== LOC123059084 – GH18 domain-containing protein, Triticum aestivum ==

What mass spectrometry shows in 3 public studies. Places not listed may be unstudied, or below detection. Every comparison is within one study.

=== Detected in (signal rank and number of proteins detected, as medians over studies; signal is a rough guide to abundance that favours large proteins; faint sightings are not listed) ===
* wheat flour: no. 240 of 1900 (1 study)
* root: no. 970 of 6100 (1 study)
* sourdough (microbial community with Triticum aestivum): no. 1400 of 2500 (1 study)
* leaf: no. 2600 of 4100 (1 study)

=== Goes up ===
* leaves of hydroponically grown wheat seedlings (cultivar Leningradskaya 6); drought (20% PEG-6000, 8 days) vs control: 1.8× (n=3)